LOC100365839 (40S ribosomal protein S3a) in Rattus norvegicus [M0R6L4]

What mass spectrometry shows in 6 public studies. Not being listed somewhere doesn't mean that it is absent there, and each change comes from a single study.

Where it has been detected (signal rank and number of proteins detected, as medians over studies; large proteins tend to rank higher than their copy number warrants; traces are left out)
- R28 cells | rank 92 of 4200 (1 study)
- liver microtissues | rank 98 of 880 (1 study)
- cerebral cortex | rank 490 of 3900 (1 study)
- bone marrow mesenchymal stromal cells | rank 850 of 7300 (1 study)

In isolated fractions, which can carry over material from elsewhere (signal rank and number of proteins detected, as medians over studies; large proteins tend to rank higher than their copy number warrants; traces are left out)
- L6 myoblasts, membranes | rank 190 of 6200 (1 study)

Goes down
- pork protein diet vs casein diet — liver of male Sprague-Dawley rats — 1.8x (n=10)